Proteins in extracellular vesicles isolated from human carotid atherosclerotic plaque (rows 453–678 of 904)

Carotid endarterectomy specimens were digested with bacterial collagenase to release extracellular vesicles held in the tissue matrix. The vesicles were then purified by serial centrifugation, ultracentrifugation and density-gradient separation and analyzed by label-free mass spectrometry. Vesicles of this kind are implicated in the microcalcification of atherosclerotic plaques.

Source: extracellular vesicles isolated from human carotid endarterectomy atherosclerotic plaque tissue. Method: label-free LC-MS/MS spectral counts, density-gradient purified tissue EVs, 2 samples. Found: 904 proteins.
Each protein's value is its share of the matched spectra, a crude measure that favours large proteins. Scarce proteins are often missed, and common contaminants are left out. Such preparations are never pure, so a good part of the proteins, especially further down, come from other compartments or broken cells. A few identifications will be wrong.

453. DMD, Dystrophin: 0.043%, known location: cell membrane and sarcolemma
454. CTSB, Cathepsin B: 0.043%, known location: lysosome and melanosome
455. FBP1, Fructose-1,6-bisphosphatase 1: 0.043%
456. LGALS3, Galectin-3: 0.043%, known location: cytoplasm and nucleus
457. GC, Vitamin D-binding protein: 0.043%, known location: secreted
458. RAB8A, Ras-related protein Rab-8A: 0.043%, known location: cell membrane and Golgi
459. LAMP2, Lysosome-associated membrane glycoprotein 2: 0.043%, known location: lysosome and endosome membrane
460. FCER1G, High affinity immunoglobulin epsilon receptor subunit gamma: 0.043%, known location: cell membrane
461. ST13P4, Putative protein FAM10A4: 0.043%, known location: cytoplasm
462. NAGK, N-acetyl-D-glucosamine kinase: 0.043%
463. RAB35, Ras-related protein Rab-35: 0.043%, known location: cell membrane and membrane
464. SERPINB6, Serpin B6: 0.043%, known location: cytoplasm
465. RALB, Ras-related protein Ral-B: 0.043%, known location: cell membrane and midbody
466. RPSA, Small ribosomal subunit protein uS2: 0.043%, known location: cell membrane and cytoplasm
467. RPL18, Large ribosomal subunit protein eL18: 0.043%, known location: cytoplasm and cytosol
468. FHL1, Four and a half LIM domains protein 1: 0.042%, known location: cytoplasm and nucleus
469. CYBRD1, Plasma membrane ascorbate-dependent reductase CYBRD1: 0.042%, known location: cell membrane and apical cell membrane
470. ATP1B3, Sodium/potassium-transporting ATPase subunit beta-3: 0.042%, known location: apical cell membrane and basolateral cell membrane
471. RHOG, Rho-related GTP-binding protein RhoG: 0.042%, known location: cell membrane
472. CD163, Scavenger receptor cysteine-rich type 1 protein M130: 0.042%, known location: secreted and cell membrane
473. TMED2, Transmembrane emp24 domain-containing protein 2: 0.042%, known location: cytoplasmic vesicle membrane and cytoplasmic vesicle
474. RSU1, Ras suppressor protein 1: 0.042%
475. APEH, Acylamino-acid-releasing enzyme: 0.042%, known location: cytoplasm
476. UGP2, UTP--glucose-1-phosphate uridylyltransferase: 0.042%, known location: cytoplasm
477. DHRS7, Dehydrogenase/reductase SDR family member 7: 0.042%, known location: endoplasmic reticulum
478. VDAC1, Non-selective voltage-gated ion channel VDAC1: 0.042%, known location: mitochondrion and cell membrane
479. NAPG, Gamma-soluble NSF attachment protein: 0.042%, known location: membrane and Golgi
480. STXBP3, Syntaxin-binding protein 3: 0.042%, known location: cytoplasm and cytosol
481. CAPZB, F-actin-capping protein subunit beta: 0.042%, known location: cytoplasm and cytoskeleton
482. PPP1CB, Serine/threonine-protein phosphatase PP1-beta catalytic subunit: 0.042%, known location: cytoplasm and nucleus
483. EIF4A1, Eukaryotic initiation factor 4A-I: 0.042%, known location: cytoplasm and perinuclear region
484. RAB5B, Ras-related protein Rab-5B: 0.042%, known location: cell membrane and early endosome membrane
485. TALDO1, Transaldolase: 0.042%, known location: nucleus and cytoplasm
486. PTGFRN, Prostaglandin F2 receptor negative regulator: 0.042%, known location: endoplasmic reticulum and Golgi
487. CAPZA2, F-actin-capping protein subunit alpha-2: 0.042%
488. LAMP1, Lysosome-associated membrane glycoprotein 1: 0.042%, known location: lysosome and endosome membrane
489. MAPK3, Mitogen-activated protein kinase 3: 0.042%, known location: cytoplasm and nucleus
490. AOX1, Aldehyde oxidase: 0.041%, known location: cytoplasm
491. ROCK2, Rho-associated protein kinase 2: 0.041%, known location: cytoplasm and cell membrane
492. LNPEP, Leucyl-cystinyl aminopeptidase: 0.041%, known location: cell membrane and secreted
493. CLIC4, Chloride intracellular channel protein 4: 0.041%, known location: cytoplasm and cytoskeleton
494. MYH2, Myosin-2: 0.041%, known location: cytoplasm and myofibril
495. CNN1, Calponin-1: 0.041%
496. PGRMC1, Membrane-associated progesterone receptor component 1: 0.041%, known location: microsome membrane and smooth endoplasmic reticulum membrane
497. ADD3, Gamma-adducin: 0.041%, known location: cytoplasm and cytoskeleton
498. GSTO1, Glutathione S-transferase omega-1: 0.041%, known location: cytoplasm and cytosol
499. CFL2, Cofilin-2: 0.041%, known location: nucleus and cytoplasm
500. STX2, Syntaxin-2: 0.041%, known location: membrane
501. INPP5A, Inositol polyphosphate-5-phosphatase A: 0.041%, known location: cell membrane and cell projection
502. HSPD1, 60 kDa heat shock protein, mitochondrial: 0.041%, known location: mitochondrion
503. MTHFD1, C-1-tetrahydrofolate synthase, cytoplasmic: 0.041%, known location: cytoplasm
504. MB, Myoglobin: 0.041%, known location: cytoplasm and sarcoplasm
505. ACE, Angiotensin-converting enzyme: 0.041%, known location: cell membrane and cytoplasm
506. CNDP2, Cytosolic non-specific dipeptidase: 0.041%, known location: cytoplasm
507. GLUD1, Glutamate dehydrogenase 1, mitochondrial: 0.041%, known location: mitochondrion and endoplasmic reticulum
508. EEA1, Early endosome antigen 1: 0.041%, known location: cytoplasm and early endosome membrane
509. SAA4, Serum amyloid A-4 protein: 0.038%, known location: secreted
510. IGHV3-15, Immunoglobulin heavy variable 3-15: 0.038%, known location: secreted and cell membrane
511. SERPINA10, Protein Z-dependent protease inhibitor: 0.038%, known location: secreted
512. CTSG, Cathepsin G: 0.038%, known location: cell membrane and cytoplasmic granule
513. P0DOX3, Immunoglobulin delta heavy chain: 0.038%, known location: secreted and cell membrane
514. GPLD1, Phosphatidylinositol-glycan-specific phospholipase D: 0.038%, known location: secreted
515. H3-3A, Histone H3.3: 0.037%, known location: nucleus and chromosome
516. HLA-DPA1, HLA class II histocompatibility antigen, DP alpha 1 chain: 0.037%, known location: cell membrane and endoplasmic reticulum
517. C4BPA, C4b-binding protein alpha chain: 0.037%, known location: secreted
518. CPNE8, Copine-8: 0.037%
519. ZMPSTE24, CAAX prenyl protease 1 homolog: 0.037%, known location: endoplasmic reticulum and nucleus
520. TIMP3, Metalloproteinase inhibitor 3: 0.037%, known location: secreted and extracellular space
521. S100A8, Protein S100-A8: 0.037%, known location: secreted and cytoplasm
522. GNG5, Guanine nucleotide-binding protein G(I)/G(S)/G(O) subunit gamma-5: 0.037%, known location: cell membrane
523. FBLN2, Fibulin-2: 0.037%, known location: secreted and extracellular space
524. NCSTN, Nicastrin: 0.037%, known location: membrane and cytoplasmic vesicle membrane
525. TMED9, Transmembrane emp24 domain-containing protein 9: 0.037%, known location: endoplasmic reticulum and Golgi
526. ARHGDIB, Rho GDP-dissociation inhibitor 2: 0.037%, known location: cytoplasm and cytosol
527. PGD, 6-phosphogluconate dehydrogenase, decarboxylating: 0.036%, known location: cytoplasm
528. CD276, CD276 antigen: 0.036%, known location: membrane
529. PSMA5, Proteasome subunit alpha type-5: 0.036%, known location: cytoplasm and nucleus
530. TPD52L2, Tumor protein D54: 0.036%
531. PSAP, Prosaposin: 0.036%, known location: lysosome and secreted
532. GGT1, Glutathione hydrolase 1 proenzyme: 0.036%, known location: cell membrane
533. ARF6, ADP-ribosylation factor 6: 0.036%, known location: cytoplasm and cytosol
534. SH3BGRL, Adapter SH3BGRL: 0.036%, known location: cytoplasm and cytosol
535. ADH5, Alcohol dehydrogenase class-3: 0.036%, known location: cytoplasm
536. SYPL1, Synaptophysin-like protein 1: 0.036%, known location: cytoplasmic vesicle membrane and melanosome
537. HEBP1, Heme-binding protein 1: 0.036%, known location: cytoplasm
538. RAN, GTP-binding nuclear protein Ran: 0.036%, known location: nucleus and cytoplasm
539. SNX2, Sorting nexin-2: 0.036%, known location: early endosome membrane and cell projection
540. IST1, IST1 homolog: 0.036%, known location: cytoplasmic vesicle and cytoplasm
541. ESYT2, Extended synaptotagmin-2: 0.036%, known location: cell membrane and endoplasmic reticulum
542. TNS2, Tensin-2: 0.036%, known location: cell junction and focal adhesion
543. GYPC, Glycophorin-C: 0.036%, known location: cell membrane
544. ACTR1A, Alpha-centractin: 0.036%, known location: cytoplasm and cytoskeleton
545. JAM3, Junctional adhesion molecule C: 0.036%, known location: cell membrane and cell junction
546. CUTA, Protein CutA: 0.036%
547. DNAJC13, DnaJ homolog subfamily C member 13: 0.035%, known location: early endosome and early endosome membrane
548. ALDOB, Fructose-bisphosphate aldolase B: 0.035%, known location: cytoplasm and cytosol
549. ACO1, Cytoplasmic aconitate hydratase: 0.035%, known location: cytoplasm and cytosol
550. CD34, Hematopoietic progenitor cell antigen CD34: 0.035%, known location: membrane
551. CCT6A, T-complex protein 1 subunit zeta: 0.035%, known location: cytoplasm
552. EEF1D, Elongation factor 1-delta: 0.035%, known location: nucleus
553. PSMC2, 26S proteasome regulatory subunit 7: 0.035%, known location: cytoplasm
554. HADHA, Trifunctional enzyme subunit alpha, mitochondrial: 0.035%, known location: mitochondrion
555. CRYZ, Quinone oxidoreductase: 0.035%, known location: cytoplasm
556. TNS1, Tensin-1: 0.035%, known location: cell surface and cell junction
557. SEPTIN11, Septin-11: 0.035%, known location: cytoplasm and cytoskeleton
558. USO1, General vesicular transport factor p115: 0.035%, known location: cytoplasm and cytosol
559. PRKAR1A, cAMP-dependent protein kinase type I-alpha regulatory subunit: 0.035%, known location: cell membrane
560. ACAA2, 3-ketoacyl-CoA thiolase, mitochondrial: 0.035%, known location: mitochondrion
561. ALDH3A2, Aldehyde dehydrogenase family 3 member A2: 0.035%, known location: microsome membrane and endoplasmic reticulum
562. CDH2, Cadherin-2: 0.035%, known location: cell membrane and sarcolemma
563. ARG1, Arginase-1: 0.035%, known location: cytoplasm and cytoplasmic granule
564. CDC37, Hsp90 co-chaperone Cdc37: 0.035%, known location: cytoplasm
565. PSMA7, Proteasome subunit alpha type-7: 0.035%, known location: cytoplasm and nucleus
566. ACAT1, Acetyl-CoA acetyltransferase, mitochondrial: 0.035%, known location: mitochondrion
567. PCDH7, Protocadherin-7: 0.035%, known location: cell membrane
568. CYRIB, CYFIP-related Rac1 interactor B: 0.031%, known location: membrane and mitochondrion
569. CTNNB1, Catenin beta-1: 0.031%, known location: cytoplasm and nucleus
570. ACAN, Aggrecan core protein: 0.031%, known location: secreted and extracellular space
571. SRPX, Sushi repeat-containing protein SRPX: 0.031%, known location: cell surface
572. C1QC, Complement C1q subcomponent subunit C: 0.031%, known location: secreted and cell surface
573. LOXL1, Lysyl oxidase homolog 1: 0.031%, known location: secreted and extracellular space
574. CLEC3B, Tetranectin: 0.031%, known location: secreted
575. HRG, Histidine-rich glycoprotein: 0.031%, known location: secreted
576. SNX18, Sorting nexin-18: 0.031%, known location: endomembrane system and endosome membrane
577. LASP1, LIM and SH3 domain protein 1: 0.031%, known location: cytoplasm and cell cortex
578. P0DOX2, Immunoglobulin alpha-2 heavy chain: 0.031%, known location: secreted and cell membrane
579. CPB2, Carboxypeptidase B2: 0.031%, known location: secreted
580. ITGAL, Integrin alpha-L: 0.031%, known location: cell membrane
581. FABP5, Fatty acid-binding protein 5: 0.031%, known location: cytoplasm and nucleus
582. SERPINA4, Kallistatin: 0.031%, known location: secreted
583. LYN, Tyrosine-protein kinase Lyn: 0.031%, known location: cell membrane and nucleus
584. TMEM119, Transmembrane protein 119: 0.031%, known location: cell membrane and cytoplasm
585. SNTB2, Beta-2-syntrophin: 0.031%, known location: membrane and cytoplasmic vesicle
586. PLOD1, Procollagen-lysine,2-oxoglutarate 5-dioxygenase 1: 0.031%, known location: rough endoplasmic reticulum membrane
587. KNG1, Kininogen-1: 0.031%, known location: secreted and extracellular space
588. TUBB4B, Tubulin beta-4B chain: 0.03%, known location: cytoplasm and cytoskeleton
589. RAB31, Ras-related protein Rab-31: 0.03%, known location: Golgi and early endosome
590. TOLLIP, Toll-interacting protein: 0.03%, known location: cytoplasm and endosome
591. CAPNS1, Calpain small subunit 1: 0.03%, known location: cytoplasm and cell membrane
592. SNAP29, Synaptosomal-associated protein 29: 0.03%, known location: cytoplasm and Golgi
593. RAB18, Ras-related protein Rab-18: 0.03%, known location: endoplasmic reticulum and Golgi
594. PSMC3, 26S proteasome regulatory subunit 6A: 0.03%, known location: cytoplasm and nucleus
595. LTF, Lactotransferrin: 0.03%, known location: secreted and cytoplasmic granule
596. CD99, CD99 antigen: 0.03%, known location: membrane
597. AP2A1, AP-2 complex subunit alpha-1: 0.03%, known location: cell membrane and membrane
598. CD109, CD109 antigen: 0.03%, known location: cell membrane
599. M6PR, Cation-dependent mannose-6-phosphate receptor: 0.03%, known location: lysosome
600. RPL4, Large ribosomal subunit protein uL4: 0.03%, known location: cytoplasm
601. ANTXR2, Anthrax toxin receptor 2: 0.03%, known location: cell membrane and endoplasmic reticulum
602. EPB41L3, Band 4.1-like protein 3: 0.03%, known location: cytoplasm and cytoskeleton
603. SLC1A4, Neutral amino acid transporter A: 0.03%, known location: membrane and melanosome
604. CHMP4A, Charged multivesicular body protein 4a: 0.03%, known location: cytoplasmic vesicle membrane and late endosome membrane
605. GNB2, Guanine nucleotide-binding protein G(I)/G(S)/G(T) subunit beta-2: 0.03%, known location: cytoplasm and perinuclear region
606. CSRP1, Cysteine and glycine-rich protein 1: 0.03%, known location: nucleus
607. ACTR2, Actin-related protein 2: 0.03%, known location: cytoplasm and cytoskeleton
608. GOLGA7, Golgin subfamily A member 7: 0.03%, known location: Golgi
609. EHD3, EH domain-containing protein 3: 0.03%, known location: recycling endosome membrane and cell membrane
610. NCEH1, Neutral cholesterol ester hydrolase 1: 0.03%, known location: cell membrane and microsome
611. MLEC, Malectin: 0.03%, known location: endoplasmic reticulum
612. PLXDC2, Plexin domain-containing protein 2: 0.03%, known location: membrane
613. MT-CO2, Cytochrome c oxidase subunit 2: 0.03%, known location: mitochondrion
614. RNPEP, Aminopeptidase B: 0.03%, known location: secreted
615. BCAP31, B-cell receptor-associated protein 31: 0.03%, known location: endoplasmic reticulum
616. LAMTOR1, Ragulator complex protein LAMTOR1: 0.03%, known location: lysosome and late endosome membrane
617. ACTR1B, Beta-centractin: 0.03%, known location: cytoplasm and cytoskeleton
618. CCT3, T-complex protein 1 subunit gamma: 0.03%, known location: cytoplasm
619. CYB5B, Cytochrome b5 type B: 0.03%, known location: mitochondrion
620. MELTF, Melanotransferrin: 0.03%, known location: cell membrane
621. CHP1, Calcineurin B homologous protein 1: 0.03%, known location: nucleus and cytoplasm
622. TMT1A, Thiol S-methyltransferase TMT1A: 0.03%, known location: lipid droplet and endoplasmic reticulum
623. ALDH9A1, 4-trimethylaminobutyraldehyde dehydrogenase: 0.03%, known location: cytoplasm and cytosol
624. ATP6V1E1, V-type proton ATPase subunit E 1: 0.03%, known location: apical cell membrane and cytoplasmic vesicle
625. RPLP2, Large ribosomal subunit protein P2: 0.03%
626. PSMA4, Proteasome subunit alpha type-4: 0.03%, known location: cytoplasm and nucleus
627. PI4K2A, Phosphatidylinositol 4-kinase type 2-alpha: 0.03%, known location: Golgi and membrane raft
628. ESYT1, Extended synaptotagmin-1: 0.029%, known location: endoplasmic reticulum and cell membrane
629. LMOD1, Leiomodin-1: 0.029%, known location: cytoplasm and myofibril
630. SORBS1, Sorbin and SH3 domain-containing protein 1: 0.029%, known location: cell junction and adherens junction
631. SLMAP, Sarcolemmal membrane-associated protein: 0.029%, known location: cell membrane and sarcolemma
632. XPNPEP2, Xaa-Pro aminopeptidase 2: 0.029%, known location: cell membrane
633. ABCC1, Multidrug resistance-associated protein 1: 0.029%, known location: cell membrane and basolateral cell membrane
634. EPRS1, Bifunctional glutamate/proline--tRNA ligase: 0.029%, known location: cytoplasm and cytosol
635. ESD, S-formylglutathione hydrolase: 0.029%, known location: cytoplasm and cytoplasmic vesicle
636. PRDX3, Thioredoxin-dependent peroxide reductase, mitochondrial: 0.029%, known location: mitochondrion and cytoplasm
637. IFITM3, Interferon-induced transmembrane protein 3: 0.029%, known location: cell membrane and late endosome membrane
638. ATL3, Atlastin-3: 0.029%, known location: endoplasmic reticulum
639. POGLUT3, Protein O-glucosyltransferase 3: 0.029%, known location: endoplasmic reticulum
640. DARS1, Aspartate--tRNA ligase, cytoplasmic: 0.029%, known location: cytoplasm and cytosol
641. ATP9A, Probable phospholipid-transporting ATPase IIA: 0.029%, known location: early endosome membrane and recycling endosome membrane
642. CACNA2D2, Voltage-dependent calcium channel subunit alpha-2/delta-2: 0.029%, known location: membrane
643. RAB1B, Ras-related protein Rab-1B: 0.029%, known location: cytoplasm and membrane
644. CYFIP1, Cytoplasmic FMR1-interacting protein 1: 0.029%, known location: cytoplasm and perinuclear region
645. UGDH, UDP-glucose 6-dehydrogenase: 0.029%
646. PSMA3, Proteasome subunit alpha type-3: 0.029%, known location: cytoplasm and nucleus
647. GRHPR, Glyoxylate reductase/hydroxypyruvate reductase: 0.029%
648. RIDA, 2-iminobutanoate/2-iminopropanoate deaminase: 0.029%, known location: cytoplasm and nucleus
649. NCALD, Neurocalcin-delta: 0.029%
650. MAOA, Amine oxidase [flavin-containing] A: 0.029%, known location: mitochondrion
651. STXBP1, Syntaxin-binding protein 1: 0.029%, known location: cytoplasm and cytosol
652. MMP14, Matrix metalloproteinase-14: 0.029%, known location: cell membrane and melanosome
653. GOT1, Aspartate aminotransferase, cytoplasmic: 0.029%, known location: cytoplasm
654. ADD1, Alpha-adducin: 0.029%, known location: cytoplasm and cytoskeleton
655. HM13, Signal peptide peptidase: 0.029%, known location: endoplasmic reticulum and membrane
656. RPLP0, Large ribosomal subunit protein uL10: 0.029%, known location: nucleus and cytoplasm
657. SCRN1, Secernin-1: 0.029%, known location: cytoplasm
658. RAB23, Ras-related protein Rab-23: 0.029%, known location: cell membrane and cytoplasm
659. ITGA9, Integrin alpha-9: 0.029%, known location: membrane
660. HEBP2, Heme-binding protein 2: 0.029%, known location: cytoplasm and mitochondrion
661. PCMT1, Protein-L-isoaspartate(D-aspartate) O-methyltransferase: 0.029%, known location: cytoplasm and cytosol
662. PAFAH1B1, Platelet-activating factor acetylhydrolase IB subunit beta: 0.029%, known location: cytoplasm and cytoskeleton
663. TPP2, Tripeptidyl-peptidase 2: 0.029%, known location: cytoplasm and nucleus
664. TES, Testin: 0.029%, known location: cytoplasm and cell junction
665. RP2, Protein XRP2: 0.029%, known location: cell membrane and cell projection
666. ATIC, Bifunctional purine biosynthesis protein ATIC: 0.029%, known location: cytoplasm and cytosol
667. SDC2, Syndecan-2: 0.029%, known location: membrane
668. PRKG1, cGMP-dependent protein kinase 1: 0.029%, known location: cytoplasm
669. PRDX5, Peroxiredoxin-5, mitochondrial: 0.029%, known location: mitochondrion and cytoplasm
670. LSS, Lanosterol synthase: 0.029%, known location: endoplasmic reticulum
671. ADA, Adenosine deaminase: 0.029%, known location: cell membrane and cell junction
672. PSMB4, Proteasome subunit beta type-4: 0.029%, known location: cytoplasm and nucleus
673. STX12, Syntaxin-12: 0.024%, known location: endosome membrane and Golgi
674. APOC2, Apolipoprotein C-II: 0.024%, known location: secreted
675. LRRC32, Transforming growth factor beta activator LRRC32: 0.024%, known location: cell membrane and cell surface
676. PHB1, Prohibitin 1: 0.024%, known location: mitochondrion and nucleus
677. UTRN, Utrophin: 0.024%, known location: postsynaptic cell membrane and cytoplasm
678. ANTXR1, Anthrax toxin receptor 1: 0.024%, known location: cell membrane and cell projection